Protein abundance in wild-type mouse embryonic fibroblasts at the start of reprogramming (rows 1–494 of 6425)

Mouse embryonic fibroblasts (MEFs) carrying two normal copies of Cyld were transduced with doxycycline-inducible Oct4, Sox2, Klf4 and c-Myc (the Yamanaka factors) plus the rtTA activator. They were harvested on the day doxycycline was first added, before reprogramming to induced pluripotent stem cells starts. CYLD is a deubiquitinating enzyme that removes K63-linked ubiquitin chains and dampens NF-κB and other signalling pathways.

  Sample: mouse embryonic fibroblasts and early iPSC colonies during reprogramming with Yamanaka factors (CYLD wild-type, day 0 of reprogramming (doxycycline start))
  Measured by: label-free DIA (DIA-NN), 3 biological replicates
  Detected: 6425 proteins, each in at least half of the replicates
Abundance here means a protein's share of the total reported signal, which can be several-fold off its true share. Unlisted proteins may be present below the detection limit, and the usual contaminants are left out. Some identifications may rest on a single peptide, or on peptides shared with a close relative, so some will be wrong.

1. Actb/Actg1 | 5%
2. Vim | 4.4%
3. H2bc7/H2bc14/H2bc3/… | 2.9%
4. Eef1a1 | 1.6%
5. Tuba4a/Tuba1c | 1.5%
6. Lgals1 | 1.3%
7. H3-5/H3c1/H3c2/… | 1.2%
8. H2ax/H2ac21 | 1.2%
9. Pkm | 0.93%
10. H4c1 | 0.83%
11. Hsp90aa1/Hsp90ab1 | 0.68%
12. Anxa2 | 0.67%
13. Gapdh | 0.67%
14. Actg2/Acta1 | 0.66%
15. Calr | 0.57%
16. Rps14 | 0.56%
17. Actn4/Actn1 | 0.55%
18. Plec | 0.53%
19. Npm1 | 0.51%
20. Rpl13 | 0.49%
21. Cald1 | 0.46%
22. Nme1/Nme2 | 0.46%
23. Slc25a3 | 0.42%
24. Hspa8 | 0.41%
25. Eef2 | 0.4%
26. Cfl1 | 0.37%
27. Eif4a2/Eif4a1/Eif4a3 | 0.36%
28. Pdia3 | 0.35%
29. Tagln | 0.34%
30. Serpinh1 | 0.34%
31. Lmna | 0.32%
32. Hmga1 | 0.31%
33. Rpl18 | 0.31%
34. Myh9 | 0.31%
35. H1-2/H1-4/H1-5/… | 0.3%
36. Tpm1/Tpm2 | 0.3%
37. Actn1 | 0.29%
38. Hmgb1 | 0.29%
39. Ncl | 0.29%
40. Prdx1 | 0.28%
41. Ybx1 | 0.28%
42. Eef1g | 0.28%
43. Rpl7 | 0.27%
44. H2ac21 | 0.27%
45. Ywhaz/Ywhaq/Ywhab | 0.26%
46. Hnrnpa2b1 | 0.26%
47. Tubb5/Tubb2a/Tubb2b/… | 0.25%
48. Pdia6 | 0.24%
49. Tagln2 | 0.24%
50. Hspa5 | 0.23%
51. Hmga2 | 0.23%
52. Flna | 0.23%
53. Rpl28 | 0.22%
54. Rpl4 | 0.22%
55. Esd | 0.21%
56. Mdh2 | 0.21%
57. Hsp90b1 | 0.21%
58. Rpl8 | 0.21%
59. Hnrnpa1 | 0.21%
60. Rps17 | 0.21%
61. Hspd1 | 0.2%
62. Cd44 | 0.2%
63. Tpm3-rs7 | 0.2%
64. Myh11/Myh9 | 0.2%
65. Arhgdia | 0.2%
66. Rpl22 | 0.2%
67. Eftud2/Eef2 | 0.19%
68. P4hb | 0.19%
69. Rpl6 | 0.19%
70. Rpl30 | 0.19%
71. Rps11 | 0.18%
72. Hspa9 | 0.18%
73. Hnrnpc | 0.17%
74. Rps27a/Uba52 | 0.17%
75. Rpl7a | 0.17%
76. Cox6c | 0.17%
77. Hsp90ab1 | 0.17%
78. Ppia | 0.17%
79. Hnrnpu | 0.16%
80. Rps9 | 0.16%
81. Hspa1l/Hspa2/Hspa1b/… | 0.16%
82. H2ac4/H2ac6/H2ac7/… | 0.16%
83. Tpm3/Tpm1/Tpm2 | 0.16%
84. Hnrnpk | 0.16%
85. Tpm4 | 0.16%
86. Rps23 | 0.16%
87. Rpl34 | 0.16%
88. Rps5 | 0.16%
89. Rps12 | 0.15%
90. Eif5a/Eif5a2 | 0.15%
91. Anxa1 | 0.15%
92. Myh10/Myh9 | 0.15%
93. Anxa6 | 0.15%
94. Rpl15 | 0.15%
95. Cap1 | 0.15%
96. Hnrnpa3 | 0.14%
97. Crabp1 | 0.14%
98. Ezr/Msn/Rdx | 0.14%
99. Eif4a1 | 0.14%
100. Hspe1 | 0.14%
101. Krt8/Prph/Vim/… | 0.14%
102. Rpl26 | 0.14%
103. Flnb | 0.14%
104. Rps15 | 0.13%
105. Rpl18a | 0.13%
106. Phb2 | 0.13%
107. Eno1 | 0.13%
108. Hnrnph1/Hnrnph2 | 0.13%
109. Rpl9 | 0.13%
110. Ahnak | 0.13%
111. Rpl27 | 0.13%
112. Rps2 | 0.13%
113. Rps7 | 0.13%
114. Cct8 | 0.13%
115. Rps3 | 0.13%
116. Rpl39 | 0.13%
117. Ppib | 0.12%
118. Rps21 | 0.12%
119. Rpl10 | 0.12%
120. Aldoa | 0.12%
121. Rpl35 | 0.12%
122. Rps16 | 0.12%
123. Rps13 | 0.12%
124. Rpl17 | 0.12%
125. Pfn1 | 0.12%
126. Cd63 | 0.11%
127. Canx | 0.11%
128. Fn1 | 0.11%
129. Rpl32 | 0.11%
130. Cltc | 0.11%
131. Rps8 | 0.11%
132. Rpl23 | 0.11%
133. Pgk1 | 0.11%
134. Snu13 | 0.11%
135. Serbp1 | 0.11%
136. Myl12b | 0.11%
137. Rps10 | 0.11%
138. Tpm2 | 0.11%
139. Nme2 | 0.11%
140. Rps4x | 0.11%
141. Rps28 | 0.11%
142. Eif3a | 0.11%
143. Ddx3y/Ddx3x | 0.11%
144. Rpl5 | 0.11%
145. Tpt1 | 0.11%
146. Rab1a/Rab1b | 0.11%
147. Dstn | 0.11%
148. Capn2 | 0.1%
149. Hnrnpab | 0.1%
150. Rack1 | 0.1%
151. Snrpd1 | 0.1%
152. Vcp | 0.1%
153. Cnn3 | 0.1%
154. Cct3 | 0.1%
155. Msn | 0.099%
156. Slc25a4/Slc25a5 | 0.099%
157. Cnn2 | 0.098%
158. Rps25 | 0.098%
159. Trip6 | 0.095%
160. Apool | 0.095%
161. Rps29 | 0.094%
162. Rbm3 | 0.094%
163. Col1a1 | 0.093%
164. Itgb1 | 0.092%
165. Atp5f1a | 0.092%
166. Capzb | 0.092%
167. Ddx39a | 0.091%
168. Rps18 | 0.091%
169. Rps3a | 0.09%
170. Sec61b | 0.09%
171. Sh3kbp1 | 0.09%
172. Rps6 | 0.09%
173. Rpl37a | 0.09%
174. Rtn4 | 0.089%
175. Ldha | 0.089%
176. Tmed9 | 0.088%
177. Rpl35a | 0.088%
178. Pabpc1 | 0.086%
179. Cnn1 | 0.086%
180. Hnrnpl | 0.085%
181. Tpi1 | 0.085%
182. Mybbp1a | 0.084%
183. Set | 0.084%
184. Thy1 | 0.084%
185. Cavin2 | 0.083%
186. Arpc1b | 0.082%
187. Septin7 | 0.082%
188. Shmt2 | 0.081%
189. Sfpq/Nono | 0.081%
190. Clns1a | 0.08%
191. Cct4 | 0.079%
192. Rpl14 | 0.079%
193. Tln1 | 0.079%
194. Ptbp1 | 0.078%
195. Eif3b | 0.078%
196. Pdia4 | 0.077%
197. Cast | 0.076%
198. Rps19 | 0.076%
199. Dhx9 | 0.076%
200. Hspa2/Hspa8 | 0.076%
201. Alyref | 0.075%
202. Rpl13a | 0.075%
203. Rpl21 | 0.074%
204. Sfn/Ywhag/Ywhae/… | 0.074%
205. Rpl27a | 0.074%
206. Vdac1 | 0.073%
207. Rpl31 | 0.073%
208. Gsn | 0.073%
209. Ran | 0.072%
210. Rps15a | 0.072%
211. Atp5po | 0.072%
212. Rpl3 | 0.072%
213. Hdlbp | 0.072%
214. Rpl23a | 0.071%
215. Rbmx | 0.07%
216. Got2 | 0.07%
217. H3c1/H3c2 | 0.07%
218. Kpnb1 | 0.07%
219. Gsto1 | 0.07%
220. Col12a1 | 0.069%
221. Eif4g1 | 0.069%
222. Snrpd2 | 0.069%
223. Hnrnpf | 0.068%
224. Tubb6 | 0.068%
225. Cpsf6 | 0.068%
226. Mreg | 0.067%
227. Hexb | 0.067%
228. Hm13 | 0.067%
229. Rsl1d1 | 0.067%
230. Phgdh | 0.067%
231. Atp5f1b | 0.066%
232. Aldoc/Aldoa | 0.065%
233. Rpl29 | 0.065%
234. Sipa1l3 | 0.065%
235. Fus | 0.064%
236. Cycs | 0.064%
237. Fbln2 | 0.064%
238. Psmb5 | 0.063%
239. Tkt | 0.063%
240. Rpl12 | 0.063%
241. Nono | 0.063%
242. Rcc2 | 0.062%
243. Khdrbs1 | 0.062%
244. Rpn1 | 0.062%
245. S100a4 | 0.061%
246. H2az1/H2az2 | 0.061%
247. Ptma | 0.061%
248. Cct7 | 0.061%
249. Rpl38 | 0.061%
250. Pa2g4 | 0.061%
251. Nedd4 | 0.061%
252. Hmgb2/Hmgb1 | 0.061%
253. Slc25a5 | 0.06%
254. Eif4h | 0.06%
255. Cdv3 | 0.06%
256. Fkbp4 | 0.06%
257. Acta1 | 0.06%
258. Rpl19 | 0.06%
259. Palld | 0.059%
260. Emd | 0.059%
261. Fbl | 0.058%
262. Pls3 | 0.058%
263. Csrp1 | 0.058%
264. Dazap1 | 0.058%
265. Atp1a1 | 0.057%
266. Septin1 | 0.057%
267. Clic1 | 0.057%
268. Rpl24 | 0.057%
269. Hdgf | 0.057%
270. Nars1 | 0.057%
271. Atic | 0.057%
272. Vdac2 | 0.056%
273. Cs | 0.056%
274. Eprs1 | 0.056%
275. Glipr2 | 0.056%
276. Dpysl3 | 0.056%
277. Naca | 0.056%
278. Ywhag | 0.056%
279. Pdlim5 | 0.056%
280. Rpl10a | 0.055%
281. Ddx17/Ddx5 | 0.055%
282. Prdm15 | 0.055%
283. Timp1 | 0.055%
284. Fscn1 | 0.055%
285. Eef1d | 0.054%
286. Oxct1 | 0.054%
287. Ddx5 | 0.054%
288. Kif20a | 0.054%
289. Tle3 | 0.053%
290. Tra2b | 0.053%
291. Kdelr1/Kdelr2 | 0.053%
292. Akap12 | 0.053%
293. Tufm | 0.052%
294. Dlgap5 | 0.052%
295. Hk2/Hk1 | 0.052%
296. Flnc | 0.052%
297. Raly | 0.052%
298. Rrbp1 | 0.052%
299. G3bp1 | 0.051%
300. Ckap4 | 0.051%
301. Dync1h1 | 0.051%
302. Dbn1 | 0.051%
303. Txnrd1 | 0.051%
304. Arl8a/Arl8b | 0.051%
305. Ganab | 0.051%
306. Rhoc/Rhoa | 0.051%
307. Rplp2 | 0.051%
308. Cavin1 | 0.05%
309. Ctsb | 0.049%
310. Psma6 | 0.049%
311. Rhoa | 0.049%
312. Ndufa8 | 0.049%
313. Anxa5 | 0.049%
314. Snd1 | 0.048%
315. Pgk2/Pgk1 | 0.048%
316. Mfge8 | 0.047%
317. Rac1 | 0.047%
318. Mdh1 | 0.047%
319. Ddx39b | 0.047%
320. Vcl | 0.047%
321. Glud1 | 0.047%
322. Hspa4l/Hspa4/Hsph1 | 0.047%
323. H1-1 | 0.047%
324. Ddx3x | 0.046%
325. Uqcrfs1 | 0.046%
326. Lamp1 | 0.046%
327. Rassf1 | 0.046%
328. Tmpo | 0.046%
329. Fhl1 | 0.045%
330. Myo1c | 0.045%
331. Rpl36a | 0.045%
332. Aco2 | 0.045%
333. Prph/Vim | 0.045%
334. Gpi | 0.045%
335. Atp2a2/Atp2a3 | 0.045%
336. Anxa3 | 0.045%
337. Exosc10 | 0.044%
338. Rps20 | 0.044%
339. Map4 | 0.044%
340. Aldh4a1 | 0.044%
341. Etfb | 0.043%
342. Rbm14 | 0.043%
343. Rpsa | 0.043%
344. Col1a2 | 0.043%
345. Arf4/Arf5 | 0.043%
346. Hnrnpm | 0.043%
347. Prmt1 | 0.043%
348. Idh3a | 0.042%
349. Svil | 0.042%
350. Tardbp | 0.042%
351. Sptan1 | 0.042%
352. Tuba1c | 0.042%
353. Sptbn1 | 0.042%
354. Nefh/Vim/Des | 0.042%
355. Clybl | 0.042%
356. Oat | 0.042%
357. Septin11/Septin6 | 0.042%
358. Gnb1 | 0.042%
359. Rbm8a | 0.041%
360. Atp5pb | 0.041%
361. Psma1 | 0.041%
362. Sh3bgrl3 | 0.041%
363. Recql5 | 0.041%
364. Psmd1 | 0.041%
365. Ddx21 | 0.041%
366. Coro1c | 0.04%
367. Lasp1 | 0.04%
368. Ywhae | 0.04%
369. Ipo7 | 0.04%
370. Ppfibp1 | 0.04%
371. Ube2d3/Ube2d2 | 0.04%
372. Aars1 | 0.04%
373. Actr3 | 0.04%
374. Rab14 | 0.04%
375. Cars1 | 0.04%
376. Lman1 | 0.04%
377. Fkbp1a | 0.039%
378. Btf3 | 0.039%
379. Hspa4 | 0.039%
380. Sdha | 0.039%
381. Srsf7 | 0.038%
382. Ptges3 | 0.038%
383. Fasn | 0.038%
384. Snrpb/Snrpn | 0.038%
385. Pcbp2 | 0.038%
386. Pgam1 | 0.038%
387. Emc6 | 0.038%
388. Srsf1 | 0.037%
389. Wdr1 | 0.037%
390. Ilf3 | 0.037%
391. Akr1a1 | 0.037%
392. Rps26 | 0.037%
393. Thbs1 | 0.037%
394. Fam162a | 0.037%
395. Lmnb1 | 0.037%
396. Srsf3 | 0.037%
397. Cct2 | 0.037%
398. Cdc42 | 0.037%
399. Caprin1 | 0.037%
400. Hyou1 | 0.036%
401. Atp1a2/Atp1a1 | 0.036%
402. Cd81 | 0.036%
403. Psmc1 | 0.036%
404. Map2k1/Map2k2 | 0.036%
405. Myl6 | 0.036%
406. Cav1 | 0.036%
407. Psat1 | 0.036%
408. Eif3d | 0.036%
409. Ube2m | 0.036%
410. Hnrnpa0 | 0.036%
411. Ncam1 | 0.036%
412. Cnbp | 0.036%
413. Flot1 | 0.036%
414. Snrpf | 0.036%
415. Ssb | 0.035%
416. Ugdh | 0.035%
417. Magoh/Magohb | 0.035%
418. Dpysl2 | 0.035%
419. Pcbp1/Pcbp2 | 0.035%
420. Ddx24 | 0.035%
421. Ywhaq | 0.035%
422. Nes | 0.035%
423. Mapre1 | 0.035%
424. Aff4/Rbmx | 0.034%
425. Ipo5 | 0.034%
426. Tubb4b | 0.034%
427. Tecr | 0.034%
428. Pdlim7 | 0.034%
429. Gstp1 | 0.034%
430. Tnpo1 | 0.034%
431. Msmo1 | 0.034%
432. Itga5 | 0.034%
433. Thrap3 | 0.034%
434. Myadm | 0.034%
435. Marcks | 0.034%
436. Prdx2 | 0.033%
437. Psmd2 | 0.033%
438. Cenph | 0.033%
439. Uqcrc2 | 0.033%
440. Arpc2 | 0.033%
441. Cct6a/Cct6b | 0.033%
442. Dpp8 | 0.033%
443. Mta2 | 0.033%
444. Rpl11 | 0.033%
445. Dnaja2 | 0.033%
446. Vapa | 0.033%
447. Rangap1 | 0.033%
448. Eif4b | 0.033%
449. Fhl2 | 0.033%
450. Arhgap12 | 0.033%
451. Tcp1 | 0.033%
452. Cacybp | 0.033%
453. Cct5 | 0.032%
454. Stip1 | 0.032%
455. Hnrnpdl | 0.032%
456. Adrm1 | 0.032%
457. Immt | 0.032%
458. Prkcsh | 0.032%
459. Srrm2 | 0.032%
460. Dkc1 | 0.032%
461. Colgalt1 | 0.032%
462. Matr3 | 0.032%
463. Scaf11 | 0.032%
464. Cstb | 0.032%
465. Septin2 | 0.032%
466. Sf1 | 0.032%
467. Rab18 | 0.031%
468. Pdcd6ip | 0.031%
469. Snrnp200 | 0.031%
470. Vat1 | 0.031%
471. Atp5f1c | 0.031%
472. Man2a1 | 0.031%
473. Copb2 | 0.031%
474. Bclaf1 | 0.031%
475. G3bp2/G3bp1 | 0.031%
476. Puf60 | 0.031%
477. Eif2s2 | 0.031%
478. Tulp3 | 0.031%
479. Anxa7 | 0.03%
480. Hsd17b10 | 0.03%
481. Tfrc | 0.03%
482. Psma3 | 0.03%
483. Psmc2 | 0.03%
484. Slc39a7 | 0.03%
485. Eif2s1 | 0.03%
486. Acly | 0.03%
487. Slc25a24 | 0.03%
488. H1-0 | 0.03%
489. Clic4 | 0.03%
490. Ranbp1 | 0.03%
491. Cox4i1 | 0.03%
492. Vdac3 | 0.03%
493. Fkbp10 | 0.03%
494. Eif3i | 0.03%

Vimentin, galectin-1, caldesmon, transgelin and the collagen chaperone serpin H1 rank high, as expected for mesenchymal fibroblasts. Abundant cytoskeletal, histone, glycolytic and translation proteins fill the rest of the top.